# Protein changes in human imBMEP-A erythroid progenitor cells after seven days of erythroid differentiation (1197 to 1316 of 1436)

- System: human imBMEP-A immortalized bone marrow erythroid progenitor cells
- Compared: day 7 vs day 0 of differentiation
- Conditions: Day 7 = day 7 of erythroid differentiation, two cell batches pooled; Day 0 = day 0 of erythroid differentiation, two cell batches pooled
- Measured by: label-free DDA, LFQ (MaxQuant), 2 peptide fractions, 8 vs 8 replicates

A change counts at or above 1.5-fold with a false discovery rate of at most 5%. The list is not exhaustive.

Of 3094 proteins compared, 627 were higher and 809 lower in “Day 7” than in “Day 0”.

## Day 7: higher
{"Gene": "CCAR1", "Protein name": "Cell division cycle and apoptosis regulator protein 1", "Fold": "1.5-fold", "Same direction in": "8/8"}
{"Gene": "WASHC2A", "Protein name": "WASH complex subunit 2A", "Fold": "1.5-fold", "Same direction in": "8/8"}
{"Gene": "ATP5F1C", "Protein name": "ATP synthase F(1) complex subunit gamma, mitochondrial", "Fold": "1.5-fold", "Same direction in": "8/8"}
{"Gene": "FH", "Protein name": "Fumarate hydratase, mitochondrial", "Fold": "1.5-fold", "Same direction in": "8/8"}
{"Gene": "PSMD9", "Protein name": "26S proteasome non-ATPase regulatory subunit 9", "Fold": "1.5-fold", "Same direction in": "8/8"}
{"Gene": "EIF5", "Protein name": "Eukaryotic translation initiation factor 5", "Fold": "1.5-fold", "Same direction in": "8/8"}
{"Gene": "TMED9", "Protein name": "Transmembrane emp24 domain-containing protein 9", "Fold": "1.5-fold", "Same direction in": "7/7"}
{"Gene": "RAB5C", "Protein name": "Ras-related protein Rab-5C", "Fold": "1.5-fold", "Same direction in": "8/8"}
{"Gene": "NAP1L4", "Protein name": "Nucleosome assembly protein 1-like 4", "Fold": "1.5-fold", "Same direction in": "8/8"}
{"Gene": "RENBP", "Protein name": "N-acylglucosamine 2-epimerase", "Fold": "1.5-fold", "Same direction in": "7/8"}
{"Gene": "MBNL1", "Protein name": "Muscleblind-like protein 1", "Fold": "1.5-fold", "Same direction in": "8/8"}
{"Gene": "NUP214", "Protein name": "Nuclear pore complex protein Nup214", "Fold": "1.5-fold", "Same direction in": "7/8"}
{"Gene": "RBBP6", "Protein name": "E3 ubiquitin-protein ligase RBBP6", "Fold": "1.5-fold", "Same direction in": "5/5"}
{"Gene": "UQCRC1", "Protein name": "Cytochrome b-c1 complex subunit 1, mitochondrial", "Fold": "1.5-fold", "Same direction in": "8/8"}
{"Gene": "ALDH5A1", "Protein name": "Succinate-semialdehyde dehydrogenase, mitochondrial", "Fold": "1.5-fold", "Same direction in": "8/8"}
{"Gene": "PSMD1", "Protein name": "26S proteasome non-ATPase regulatory subunit 1", "Fold": "1.5-fold", "Same direction in": "8/8"}
{"Gene": "MSN", "Protein name": "Moesin", "Fold": "1.5-fold", "Same direction in": "8/8"}
{"Gene": "PSMA3", "Protein name": "Proteasome subunit alpha type-3", "Fold": "1.5-fold", "Same direction in": "8/8"}
{"Gene": "ACTR2", "Protein name": "Actin-related protein 2", "Fold": "1.5-fold", "Same direction in": "8/8"}
{"Gene": "HSDL2", "Protein name": "Hydroxysteroid dehydrogenase-like protein 2", "Fold": "1.5-fold", "Same direction in": "8/8"}
{"Gene": "STOML2", "Protein name": "Stomatin-like protein 2, mitochondrial", "Fold": "1.5-fold", "Same direction in": "8/8"}
{"Gene": "NAE1", "Protein name": "NEDD8-activating enzyme E1 regulatory subunit", "Fold": "1.5-fold", "Same direction in": "8/8"}
{"Gene": "PCYT2", "Protein name": "Ethanolamine-phosphate cytidylyltransferase", "Fold": "1.5-fold", "Same direction in": "8/8"}
{"Gene": "RAB1B", "Protein name": "Ras-related protein Rab-1B", "Fold": "1.5-fold", "Same direction in": "7/8"}

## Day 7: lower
{"Symbol": "COPS7A", "Name": "COP9 signalosome complex subunit 7a", "Fold": "2-fold", "Same direction in": "6/6"}
{"Symbol": "KRI1", "Name": "Protein KRI1 homolog", "Fold": "2-fold", "Same direction in": "8/8"}
{"Symbol": "C11orf98", "Name": "Uncharacterized protein C11orf98", "Fold": "2-fold", "Same direction in": "8/8"}
{"Symbol": "ZNF706", "Name": "Zinc finger protein 706", "Fold": "2-fold", "Same direction in": "5/5"}
{"Symbol": "PRRC1", "Name": "Protein PRRC1", "Fold": "2-fold", "Same direction in": "7/7"}
{"Symbol": "RABGEF1", "Name": "Rab5 GDP/GTP exchange factor", "Fold": "2-fold", "Same direction in": "4/4"}
{"Symbol": "GPATCH4", "Name": "G patch domain-containing protein 4", "Fold": "2-fold", "Same direction in": "2/2"}
{"Symbol": "SEC24A", "Name": "Protein transport protein Sec24A", "Fold": "2-fold", "Same direction in": "4/4"}
{"Symbol": "PTGES2", "Name": "Prostaglandin E synthase 2", "Fold": "2-fold", "Same direction in": "7/7"}
{"Symbol": "SLC35B2", "Name": "Adenosine 3'-phospho 5'-phosphosulfate transporter 1", "Fold": "2-fold", "Same direction in": "7/7"}
{"Symbol": "COLGALT1", "Name": "Procollagen galactosyltransferase 1", "Fold": "2-fold", "Same direction in": "8/8"}
{"Symbol": "ZMYND8", "Name": "MYND-type zinc finger-containing chromatin reader ZMYND8", "Fold": "2-fold", "Same direction in": "6/6"}
{"Symbol": "ACSS1", "Name": "Acetyl-coenzyme A synthetase 2-like, mitochondrial", "Fold": "2-fold", "Same direction in": "8/8"}
{"Symbol": "WDR48", "Name": "WD repeat-containing protein 48", "Fold": "2-fold", "Same direction in": "4/4"}
{"Symbol": "RPS9", "Name": "Small ribosomal subunit protein uS4", "Fold": "2-fold", "Same direction in": "8/8"}
{"Symbol": "GALNT2", "Name": "Polypeptide N-acetylgalactosaminyltransferase 2", "Fold": "2-fold", "Same direction in": "7/7"}
{"Symbol": "NOLC1", "Name": "Nucleolar and coiled-body phosphoprotein 1", "Fold": "2-fold", "Same direction in": "8/8"}
{"Symbol": "YTHDF3", "Name": "YTH domain-containing family protein 3", "Fold": "2-fold", "Same direction in": "2/2"}
{"Symbol": "MRPS21", "Name": "Small ribosomal subunit protein bS21m", "Fold": "2-fold", "Same direction in": "3/3"}
{"Symbol": "RBM42", "Name": "RNA-binding protein 42", "Fold": "2-fold", "Same direction in": "5/5"}
{"Symbol": "SMAP1", "Name": "Stromal membrane-associated protein 1", "Fold": "2-fold", "Same direction in": "5/5"}
{"Symbol": "RPL26", "Name": "Large ribosomal subunit protein uL24", "Fold": "2-fold", "Same direction in": "8/8"}
{"Symbol": "DBR1", "Name": "Lariat debranching enzyme", "Fold": "2-fold", "Same direction in": "6/6"}
{"Symbol": "RPS18", "Name": "Small ribosomal subunit protein uS13", "Fold": "2-fold", "Same direction in": "8/8"}
{"Symbol": "PYCR2", "Name": "Pyrroline-5-carboxylate reductase 2", "Fold": "2-fold", "Same direction in": "8/8"}
{"Symbol": "THOC3", "Name": "THO complex subunit 3", "Fold": "2-fold", "Same direction in": "6/6"}
{"Symbol": "NUP188", "Name": "Nucleoporin NUP188", "Fold": "2-fold", "Same direction in": "7/8"}
{"Symbol": "GMPS", "Name": "GMP synthase [glutamine-hydrolyzing]", "Fold": "2-fold", "Same direction in": "8/8"}
{"Symbol": "DHX9", "Name": "ATP-dependent RNA helicase A", "Fold": "2-fold", "Same direction in": "7/8"}
{"Symbol": "IPO7", "Name": "Importin-7", "Fold": "2-fold", "Same direction in": "8/8"}
{"Symbol": "PSAT1", "Name": "Phosphoserine aminotransferase", "Fold": "2-fold", "Same direction in": "8/8"}
{"Symbol": "RPS26/RPS26P11", "Name": "Small ribosomal subunit protein eS26", "Fold": "2-fold", "Same direction in": "8/8"}
{"Symbol": "NDFIP1", "Name": "NEDD4 family-interacting protein 1", "Fold": "1.9-fold", "Same direction in": "8/8"}
{"Symbol": "ZC3H15", "Name": "Zinc finger CCCH domain-containing protein 15", "Fold": "1.9-fold", "Same direction in": "8/8"}
{"Symbol": "RPL13A", "Name": "Large ribosomal subunit protein uL13", "Fold": "1.9-fold", "Same direction in": "8/8"}
{"Symbol": "ETF1", "Name": "Eukaryotic peptide chain release factor subunit 1", "Fold": "1.9-fold", "Same direction in": "8/8"}
{"Symbol": "EIF3I", "Name": "Eukaryotic translation initiation factor 3 subunit I", "Fold": "1.9-fold", "Same direction in": "8/8"}
{"Symbol": "RPL10", "Name": "Large ribosomal subunit protein uL16", "Fold": "1.9-fold", "Same direction in": "8/8"}
{"Symbol": "FAM50A", "Name": "Protein FAM50A", "Fold": "1.9-fold", "Same direction in": "5/5"}
{"Symbol": "AARS2", "Name": "Alanine--tRNA ligase, mitochondrial", "Fold": "1.9-fold", "Same direction in": "4/4"}
{"Symbol": "RPL30", "Name": "Large ribosomal subunit protein eL30", "Fold": "1.9-fold", "Same direction in": "8/8"}
{"Symbol": "RPS7", "Name": "Small ribosomal subunit protein eS7", "Fold": "1.9-fold", "Same direction in": "8/8"}
{"Symbol": "RPL36", "Name": "Large ribosomal subunit protein eL36", "Fold": "1.9-fold", "Same direction in": "8/8"}
{"Symbol": "CLPB", "Name": "Mitochondrial disaggregase", "Fold": "1.9-fold", "Same direction in": "6/6"}
{"Symbol": "STK26", "Name": "Serine/threonine-protein kinase 26", "Fold": "1.9-fold", "Same direction in": "8/8"}
{"Symbol": "EIF4H", "Name": "Eukaryotic translation initiation factor 4H", "Fold": "1.9-fold", "Same direction in": "8/8"}
{"Symbol": "IPO5", "Name": "Importin-5", "Fold": "1.9-fold", "Same direction in": "8/8"}
{"Symbol": "CIAO1", "Name": "Probable cytosolic iron-sulfur protein assembly protein CIAO1", "Fold": "1.9-fold", "Same direction in": "8/8"}
{"Symbol": "EIF2A", "Name": "Eukaryotic translation initiation factor 2A", "Fold": "1.9-fold", "Same direction in": "8/8"}
{"Symbol": "RPS5", "Name": "Small ribosomal subunit protein uS7", "Fold": "1.9-fold", "Same direction in": "8/8"}
{"Symbol": "RPL4", "Name": "Large ribosomal subunit protein uL4", "Fold": "1.9-fold", "Same direction in": "8/8"}
{"Symbol": "NR2C2AP", "Name": "Nuclear receptor 2C2-associated protein", "Fold": "1.9-fold", "Same direction in": "5/5"}
{"Symbol": "RPL31", "Name": "Large ribosomal subunit protein eL31", "Fold": "1.9-fold", "Same direction in": "8/8"}
{"Symbol": "RAB27A", "Name": "Ras-related protein Rab-27A", "Fold": "1.9-fold", "Same direction in": "3/3"}
{"Symbol": "PITRM1", "Name": "Presequence protease, mitochondrial", "Fold": "1.9-fold", "Same direction in": "5/6"}
{"Symbol": "EXOSC1", "Name": "Exosome complex component CSL4", "Fold": "1.9-fold", "Same direction in": "7/7"}
{"Symbol": "RPL3", "Name": "Large ribosomal subunit protein uL3", "Fold": "1.9-fold", "Same direction in": "8/8"}
{"Symbol": "CRNKL1", "Name": "Crooked neck-like protein 1", "Fold": "1.9-fold", "Same direction in": "3/3"}
{"Symbol": "GADD45GIP1", "Name": "Large ribosomal subunit protein mL64", "Fold": "1.9-fold", "Same direction in": "7/7"}
{"Symbol": "MCM7", "Name": "DNA replication licensing factor MCM7", "Fold": "1.9-fold", "Same direction in": "8/8"}
{"Symbol": "MRPL41", "Name": "Large ribosomal subunit protein mL41", "Fold": "1.9-fold", "Same direction in": "7/7"}
{"Symbol": "TBPL1", "Name": "TATA box-binding protein-like 1", "Fold": "1.9-fold", "Same direction in": "7/7"}
{"Symbol": "PPIP5K2", "Name": "Inositol hexakisphosphate and diphosphoinositol-pentakisphosphate kinase 2", "Fold": "1.9-fold", "Same direction in": "5/5"}
{"Symbol": "PRPF8", "Name": "Pre-mRNA-processing-splicing factor 8", "Fold": "1.9-fold", "Same direction in": "7/8"}
{"Symbol": "SNW1", "Name": "SNW domain-containing protein 1", "Fold": "1.9-fold", "Same direction in": "8/8"}
{"Symbol": "UBE2E2", "Name": "Ubiquitin-conjugating enzyme E2 E2", "Fold": "1.9-fold", "Same direction in": "3/3"}
{"Symbol": "COA6", "Name": "Cytochrome c oxidase assembly factor 6 homolog", "Fold": "1.8-fold", "Same direction in": "8/8"}
{"Symbol": "CCDC51", "Name": "Mitochondrial potassium channel", "Fold": "1.8-fold", "Same direction in": "5/5"}
{"Symbol": "RPS16", "Name": "Small ribosomal subunit protein uS9", "Fold": "1.8-fold", "Same direction in": "8/8"}
{"Symbol": "TRIM27", "Name": "Zinc finger protein RFP", "Fold": "1.8-fold", "Same direction in": "8/8"}
{"Symbol": "DIABLO", "Name": "Diablo IAP-binding mitochondrial protein", "Fold": "1.8-fold", "Same direction in": "7/8"}
{"Symbol": "COX7A2", "Name": "Cytochrome c oxidase subunit 7A2, mitochondrial", "Fold": "1.8-fold", "Same direction in": "8/8"}
{"Symbol": "GCN1", "Name": "Stalled ribosome sensor GCN1", "Fold": "1.8-fold", "Same direction in": "7/8"}
{"Symbol": "CUL3", "Name": "Cullin-3", "Fold": "1.8-fold", "Same direction in": "7/7"}
{"Symbol": "COASY", "Name": "Bifunctional coenzyme A synthase", "Fold": "1.8-fold", "Same direction in": "8/8"}
{"Symbol": "ECI2", "Name": "Enoyl-CoA delta isomerase 2", "Fold": "1.8-fold", "Same direction in": "8/8"}
{"Symbol": "KIF23", "Name": "Kinesin-like protein KIF23", "Fold": "1.8-fold", "Same direction in": "6/6"}
{"Symbol": "RPL21", "Name": "Large ribosomal subunit protein eL21", "Fold": "1.8-fold", "Same direction in": "8/8"}
{"Symbol": "RACK1", "Name": "Small ribosomal subunit protein RACK1", "Fold": "1.8-fold", "Same direction in": "8/8"}
{"Symbol": "MCCC2", "Name": "Methylcrotonoyl-CoA carboxylase beta chain, mitochondrial", "Fold": "1.8-fold", "Same direction in": "6/6"}
{"Symbol": "FAU", "Name": "Ubiquitin-like FUBI-ribosomal protein eS30 fusion protein", "Fold": "1.8-fold", "Same direction in": "8/8"}
{"Symbol": "EEF1A1/EEF1A1P5", "Name": "Elongation factor 1-alpha 1", "Fold": "1.8-fold", "Same direction in": "8/8"}
{"Symbol": "TRAP1", "Name": "Heat shock protein 75 kDa, mitochondrial", "Fold": "1.8-fold", "Same direction in": "8/8"}
{"Symbol": "SF3B1", "Name": "Splicing factor 3B subunit 1", "Fold": "1.8-fold", "Same direction in": "7/8"}
{"Symbol": "MRPS14", "Name": "Small ribosomal subunit protein uS14m", "Fold": "1.8-fold", "Same direction in": "5/5"}
{"Symbol": "DCPS", "Name": "m7GpppX diphosphatase", "Fold": "1.8-fold", "Same direction in": "8/8"}
{"Symbol": "MOV10", "Name": "Helicase MOV-10", "Fold": "1.8-fold", "Same direction in": "8/8"}
{"Symbol": "DYNC1H1", "Name": "Cytoplasmic dynein 1 heavy chain 1", "Fold": "1.8-fold", "Same direction in": "7/8"}
{"Symbol": "RPL13", "Name": "Large ribosomal subunit protein eL13", "Fold": "1.8-fold", "Same direction in": "8/8"}
{"Symbol": "SEC24B", "Name": "Protein transport protein Sec24B", "Fold": "1.8-fold", "Same direction in": "3/3"}
{"Symbol": "RPL35A", "Name": "Large ribosomal subunit protein eL33", "Fold": "1.8-fold", "Same direction in": "7/8"}
{"Symbol": "MRPL40", "Name": "Large ribosomal subunit protein mL40", "Fold": "1.8-fold", "Same direction in": "6/6"}
{"Symbol": "UBE2O", "Name": "(E3-independent) E2 ubiquitin-conjugating enzyme", "Fold": "1.8-fold", "Same direction in": "8/8"}
{"Symbol": "HSPH1", "Name": "Heat shock protein 105 kDa", "Fold": "1.8-fold", "Same direction in": "8/8"}
{"Symbol": "ISCU", "Name": "Iron-sulfur cluster assembly enzyme ISCU", "Fold": "1.8-fold", "Same direction in": "8/8"}
{"Symbol": "LIN7C", "Name": "Protein lin-7 homolog C", "Fold": "1.8-fold", "Same direction in": "4/5"}